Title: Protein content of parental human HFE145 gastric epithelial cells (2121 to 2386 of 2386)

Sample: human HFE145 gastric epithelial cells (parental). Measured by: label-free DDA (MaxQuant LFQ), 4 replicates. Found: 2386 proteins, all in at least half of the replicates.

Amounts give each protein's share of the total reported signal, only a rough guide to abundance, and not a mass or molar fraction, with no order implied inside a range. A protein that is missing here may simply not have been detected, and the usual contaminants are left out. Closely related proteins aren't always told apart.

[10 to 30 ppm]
AAR2, Protein AAR2 homolog
ABCB7, Iron-sulfur clusters transporter ABCB7, mitochondrial
ABHD10, Palmitoyl-protein thioesterase ABHD10, mitochondrial
ABHD16A, Phosphatidylserine lipase ABHD16A
ACOT1/ACOT2, Acyl-coenzyme A thioesterase 1
ACOT13, Acyl-coenzyme A thioesterase 13
AHCYL1, S-adenosylhomocysteine hydrolase-like protein 1
AKR1A1, Aldo-keto reductase family 1 member A1
AKT2, RAC-beta serine/threonine-protein kinase
ANKRD13A, Ankyrin repeat domain-containing protein 13A
ANP32B, Acidic leucine-rich nuclear phosphoprotein 32 family member B
ANTXR2, Anthrax toxin receptor 2
APOBEC3C, DNA dC->dU-editing enzyme APOBEC-3C
ARL15, ADP-ribosylation factor-like protein 15
ATP13A3, Polyamine-transporting ATPase 13A3
ATP5IF1, ATPase inhibitor, mitochondrial
CCDC6, Coiled-coil domain-containing protein 6
CCDC93, Coiled-coil domain-containing protein 93
CHMP5, Charged multivesicular body protein 5
CLDND1, Claudin domain-containing protein 1
CNNM3, Metal transporter CNNM3
CNPY3, Protein canopy homolog 3
COMMD2, COMM domain-containing protein 2
COMMD3, COMM domain-containing protein 3
COPS4, COP9 signalosome complex subunit 4
COPS6, COP9 signalosome complex subunit 6
COX11, Cytochrome c oxidase assembly protein COX11, mitochondrial
CRKL, Crk-like protein
CSNK2A2, Casein kinase II subunit alpha'
CUL1, Cullin-1
CYP20A1, Cytochrome P450 20A1
DBT, Lipoamide acyltransferase component of branched-chain alpha-keto acid dehydrogenase complex, mitochondrial
DCAKD, Dephospho-CoA kinase domain-containing protein
DCP1A, mRNA-decapping enzyme 1A
DDB1, DNA damage-binding protein 1
DDT/DDTL, D-dopachrome decarboxylase
DDX20, Probable ATP-dependent RNA helicase DDX20
DECR1, 2,4-dienoyl-CoA reductase [(3E)-enoyl-CoA-producing], mitochondrial
DHX36, ATP-dependent DNA/RNA helicase DHX36
DKC1, H/ACA ribonucleoprotein complex subunit DKC1
DNASE2, Deoxyribonuclease-2-alpha
EDIL3, EGF-like repeat and discoidin I-like domain-containing protein 3
ELMO2, Engulfment and cell motility protein 2
EMILIN1, EMILIN-1
ENPP1, Ectonucleotide pyrophosphatase/phosphodiesterase family member 1
ENY2, Transcription and mRNA export factor ENY2
EPS8, Epidermal growth factor receptor kinase substrate 8
EPS8L2, Epidermal growth factor receptor kinase substrate 8-like protein 2
ERMP1, Endoplasmic reticulum metallopeptidase 1
FAM210A, Protein FAM210A
FAM91A1, Protein FAM91A1
FAT1, Protocadherin Fat 1
FIBP, Acidic fibroblast growth factor intracellular-binding protein
FILIP1L, Filamin A-interacting protein 1-like
FOXRED1, FAD-dependent oxidoreductase domain-containing protein 1
FRMD6, FERM domain-containing protein 6
FRMD8, FERM domain-containing protein 8
GBA1, Lysosomal acid glucosylceramidase
GHITM, Growth hormone-inducible transmembrane protein
GLOD4, Glyoxalase domain-containing protein 4
GMFB, Glia maturation factor beta
GNA12, Guanine nucleotide-binding protein subunit alpha-12
GNPNAT1, Glucosamine 6-phosphate N-acetyltransferase
GOLM1, Golgi membrane protein 1
GPRIN1, G protein-regulated inducer of neurite outgrowth 1
GRSF1, G-rich sequence factor 1
GSDMD, Gasdermin-D
GSK3A, Glycogen synthase kinase-3 alpha
GSS, Glutathione synthetase
GVINP1, Interferon-induced very large GTPase 1
HACL1, 2-hydroxyacyl-CoA lyase 1
HCCS, Holocytochrome c-type synthase
HNRNPUL1, Heterogeneous nuclear ribonucleoprotein U-like protein 1
HPCAL1/HPCA/NCALD, Hippocalcin-like protein 1
HYCC1, Hyccin
IDH1, Isocitrate dehydrogenase [NADP] cytoplasmic
IFT80/TRIM59, Intraflagellar transport protein 80 homolog
ITGA4, Integrin alpha-4
KIAA2013, Uncharacterized protein KIAA2013
KPNA1, Importin subunit alpha-5
LAD1, Ladinin-1
LGMN, Legumain
LRRC8E, Volume-regulated anion channel subunit LRRC8E
LSM2, U6 snRNA-associated Sm-like protein LSm2
LYPLA1, Acyl-protein thioesterase 1
LYPLA2, Acyl-protein thioesterase 2
MAGED1, Melanoma-associated antigen D1
MAN2B1, Lysosomal alpha-mannosidase
MCM6, DNA replication licensing factor MCM6
MGAT1, Alpha-1,3-mannosyl-glycoprotein 2-beta-N-acetylglucosaminyltransferase
MICU2, Calcium uptake protein 2, mitochondrial
MON2, Protein MON2 homolog
MPZL1, Myelin protein zero-like protein 1
MRPL2, Large ribosomal subunit protein uL2m
MRPL22, Large ribosomal subunit protein uL22m
MRPL32, Large ribosomal subunit protein bL32m
MRPL37, Large ribosomal subunit protein mL37
MRPL40, Large ribosomal subunit protein mL40
MRPL43, Large ribosomal subunit protein mL43
MRPL45, Large ribosomal subunit protein mL45
MRPS27, Small ribosomal subunit protein mS27
MRPS30, Large ribosomal subunit protein mL65
MRPS31, Small ribosomal subunit protein mS31
MRPS9, Small ribosomal subunit protein uS9m
MRRF, Ribosome-recycling factor, mitochondrial
MSMO1, Methylsterol monooxygenase 1
MT-ND4, NADH-ubiquinone oxidoreductase chain 4
MYD88, Myeloid differentiation primary response protein MyD88
MYL6B, Myosin light chain 6B
MYO9B, Unconventional myosin-IXb
NDUFAB1, Acyl carrier protein, mitochondrial
NDUFAF4, NADH dehydrogenase [ubiquinone] 1 alpha subcomplex assembly factor 4
NEDD4, E3 ubiquitin-protein ligase NEDD4
NEXN, Nexilin
NFKB1, Nuclear factor NF-kappa-B p105 subunit
NFS1, Cysteine desulfurase
NTMT1, N-terminal Xaa-Pro-Lys N-methyltransferase 1
NUCB1, Nucleobindin-1
NUCB2, Nucleobindin-2
NUTF2, Nuclear transport factor 2
P3H1, Prolyl 3-hydroxylase 1
PACSIN3, Protein kinase C and casein kinase substrate in neurons protein 3
PARP14, Protein mono-ADP-ribosyltransferase PARP14
PCLAF, PCNA-associated factor
PFDN5, Prefoldin subunit 5
PKP2, Plakophilin-2
PLPP1, Phospholipid phosphatase 1
PLS1, Plastin-1
PLSCR3, Phospholipid scramblase 3
PMVK, Phosphomevalonate kinase
PNP, Purine nucleoside phosphorylase
POGLUT3, Protein O-glucosyltransferase 3
POLR2H, DNA-directed RNA polymerases I, II, and III subunit RPABC3
PPAT, Amidophosphoribosyltransferase
PPP1R7, Protein phosphatase 1 regulatory subunit 7
PPP2R1B, Serine/threonine-protein phosphatase 2A 65 kDa regulatory subunit A beta isoform
PRC1, Protein regulator of cytokinesis 1
PRRC2A, Protein PRRC2A
PSMD5, 26S proteasome non-ATPase regulatory subunit 5
PTPN12, Tyrosine-protein phosphatase non-receptor type 12
PTPN2, Tyrosine-protein phosphatase non-receptor type 2
PTPRA, Receptor-type tyrosine-protein phosphatase alpha
PXMP4, Peroxisomal membrane protein 4
RB1, Retinoblastoma-associated protein
RBBP7/RBBP4, Histone-binding protein RBBP7
RBM8A, RNA-binding protein 8A
RCC1, Regulator of chromosome condensation
RHOT1, Mitochondrial Rho GTPase 1
RIN1, Ras and Rab interactor 1
RPAP3, RNA polymerase II-associated protein 3
RRAD, GTP-binding protein RAD
RTF2, Replication termination factor 2
SF3A1, Splicing factor 3A subunit 1
SF3A3, Splicing factor 3A subunit 3
SF3B1, Splicing factor 3B subunit 1
SKIC2, Superkiller complex protein 2
SKIC3, Superkiller complex protein 3
SKP1, S-phase kinase-associated protein 1
SLAIN2, SLAIN motif-containing protein 2
SLC20A1, Sodium-dependent phosphate transporter 1
SLC25A19, Mitochondrial thiamine pyrophosphate carrier
SLC9A6, Sodium/hydrogen exchanger 6
ST7, Suppressor of tumorigenicity 7 protein
STAM2, Signal transducing adapter molecule 2
STAT6, Signal transducer and activator of transcription 6
STX18, Syntaxin-18
STX6, Syntaxin-6
SUCLG1, Succinate--CoA ligase [ADP/GDP-forming] subunit alpha, mitochondrial
SURF1, Surfeit locus protein 1
TAOK2, Serine/threonine-protein kinase TAO2
TBC1D9B, TBC1 domain family member 9B
TBCE, Tubulin-specific chaperone E
TGFB1I1, Transforming growth factor beta-1-induced transcript 1 protein
TIMM21, Mitochondrial import inner membrane translocase subunit Tim21
TMBIM6, Bax inhibitor 1
TMEM138, Transmembrane protein 138
TMEM41A, Transmembrane protein 41A
TOLLIP, Toll-interacting protein
TRAM2, Translocating chain-associated membrane protein 2
TRMT112, Multifunctional methyltransferase subunit TRM112-like protein
TTK, Dual specificity protein kinase TTK
TUBA4A, Tubulin alpha-4A chain
UAP1, UDP-N-acetylhexosamine pyrophosphorylase
UBAC2, Ubiquitin-associated domain-containing protein 2
UQCC1, Ubiquinol-cytochrome c reductase complex assembly factor 1
UXS1, UDP-glucuronic acid decarboxylase 1
VKORC1L1, Vitamin K epoxide reductase complex subunit 1-like protein 1
VPS13C, Intermembrane lipid transfer protein VPS13C
VPS26B, Vacuolar protein sorting-associated protein 26B
VRK1, Serine/threonine-protein kinase VRK1
WBP11, WW domain-binding protein 11
WNT5A, Protein Wnt-5a

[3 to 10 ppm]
AKT1, RAC-alpha serine/threonine-protein kinase
ALDH2, Aldehyde dehydrogenase, mitochondrial
ALG11, GDP-Man:Man(3)GlcNAc(2)-PP-Dol alpha-1,2-mannosyltransferase
ALG3, Dol-P-Man:Man(5)GlcNAc(2)-PP-Dol alpha-1,3-mannosyltransferase
ALG6, Dolichyl pyrophosphate Man9GlcNAc2 alpha-1,3-glucosyltransferase
APLP2, Amyloid beta precursor like protein 2
C11orf98, Uncharacterized protein C11orf98
CCPG1, Cell cycle progression protein 1
CEP55, Centrosomal protein of 55 kDa
COG5, Conserved oligomeric Golgi complex subunit 5
CYP2S1, Cytochrome P450 2S1
DNAJA4, DnaJ homolog subfamily A member 4
DNAJC16, DnaJ homolog subfamily C member 16
DOLPP1, Dolichyldiphosphatase 1
DRG2, Developmentally-regulated GTP-binding protein 2
ECH1, Delta(3,5)-Delta(2,4)-dienoyl-CoA isomerase, mitochondrial
EIF4E2, Eukaryotic translation initiation factor 4E type 2
EPG5, Ectopic P granules protein 5 homolog
EXOC3, Exocyst complex component 3
FAM114A2, Protein FAM114A2
FAM98B, Protein FAM98B
GPR107, Protein GPR107
HSDL1, Inactive hydroxysteroid dehydrogenase-like protein 1
ITPR2, Inositol 1,4,5-trisphosphate-gated calcium channel ITPR2
KIAA1191, Putative monooxygenase p33MONOX
KIF2C, Kinesin-like protein KIF2C
LDAH, Lipid droplet-associated hydrolase
LOXL2, Lysyl oxidase homolog 2
LRCH3, DISP complex protein LRCH3
LRRC1, Leucine-rich repeat-containing protein 1
MCCC2, Methylcrotonoyl-CoA carboxylase beta chain, mitochondrial
ME2, NAD-dependent malic enzyme, mitochondrial
MED15, Mediator of RNA polymerase II transcription subunit 15
MRPL24, Large ribosomal subunit protein uL24m
MRPL44, Large ribosomal subunit protein mL44
MRPS35, Small ribosomal subunit protein mS35
MTCL2, Microtubule cross-linking factor 2
MTFP1, Mitochondrial fission process protein 1
NAV1, Neuron navigator 1
NT5C3A, Cytosolic 5'-nucleotidase 3A
NUBPL, Iron-sulfur cluster transfer protein NUBPL
PALS1, Protein PALS1
PARP4, Protein mono-ADP-ribosyltransferase PARP4
PIGO, GPI ethanolamine phosphate transferase 3, catalytic subunit
PIR, Pirin
PISD, Phosphatidylserine decarboxylase proenzyme, mitochondrial
PKN1, Serine/threonine-protein kinase N1
PPFIA1, Liprin-alpha-1
PPP4R1, Serine/threonine-protein phosphatase 4 regulatory subunit 1
PSPC1, Paraspeckle component 1
PTGR1, Prostaglandin reductase 1
PXDN, Peroxidasin homolog
RABL6, Rab-like protein 6
RBM25, RNA-binding protein 25
RELCH, RAB11-binding protein RELCH
RFC2, Replication factor C subunit 2
RHBDD2, Rhomboid domain-containing protein 2
SELENOS, Selenoprotein S
SLC16A2, Monocarboxylate transporter 8
SLC26A6, Solute carrier family 26 member 6
SNRPF, Small nuclear ribonucleoprotein F
SNX8, Sorting nexin-8
SRPK1, SRSF protein kinase 1
STXBP2, Syntaxin-binding protein 2
TASOR2, Protein TASOR 2
TIMM17A, Mitochondrial import inner membrane translocase subunit Tim17-A
TMEM87A, Transmembrane protein 87A
TMT1A, Thiol S-methyltransferase TMT1A
TMX4, Thioredoxin-related transmembrane protein 4
TXNIP, Thioredoxin-interacting protein
VPS29, Vacuolar protein sorting-associated protein 29
XPNPEP1, Xaa-Pro aminopeptidase 1
ZFPL1, Zinc finger protein-like 1

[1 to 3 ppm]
PEX16, Peroxisomal membrane protein PEX16